Title: Rattus norvegicus Rrp1 Ribosomal RNA processing 1 [Q5M9F3]

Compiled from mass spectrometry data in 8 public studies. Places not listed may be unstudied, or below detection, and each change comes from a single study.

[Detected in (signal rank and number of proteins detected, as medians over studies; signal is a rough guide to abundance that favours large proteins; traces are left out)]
  heart primordium	rank 2400 of 7200 (1 study)
  INS-1E cells	rank 3500 of 10000 (1 study)
  primitive heart tube	rank 3000 of 7100 (1 study)
  INS-1 cells	rank 2800 of 4600 (1 study)
  NR8383 cells	rank 3700 of 6000 (1 study)

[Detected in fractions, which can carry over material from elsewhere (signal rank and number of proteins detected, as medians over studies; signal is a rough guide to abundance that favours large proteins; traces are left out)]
  INS-1E cells, nucleus	rank 750 of 9300 (1 study)

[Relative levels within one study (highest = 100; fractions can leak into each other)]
  fractions of INS-1E cells: nucleus 100, membranes 10, whole 8, cytoplasm 2

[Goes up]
  bile acid diet (1% w/w, 10 days) vs control diet — colonic epithelial cells isolated from male Wistar Munich rats — 1.6x (n=5)
  6 h after oleic acid vs before treatment — lung tissue of rats — 1.6x (n=3)
  24 h after oleic acid vs before treatment — lung tissue of rats — 1.9x (n=3)

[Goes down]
  3 days of differentiation vs undifferentiated myoblasts — membrane-enriched fraction of rat L6 myoblast cell line differentiated into myotubes — 1.7x (n=3)
  7-day myotubes vs undifferentiated myoblasts — membrane-enriched fraction of rat L6 myoblast cell line differentiated into myotubes — 1.9x (n=3)

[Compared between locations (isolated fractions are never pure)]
  cytoplasm vs total lysate — Rattus norvegicus INS-1E cells — 6.3x lower (n=3)
  nucleus vs total lysate — Rattus norvegicus INS-1E cells — 11x higher (n=3)

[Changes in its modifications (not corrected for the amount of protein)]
  S382 phosphorylation (Q5M9F3): hyperosmotic stress vs untreated — differentiated rat L6 myotubes — 2.1x higher (n=3)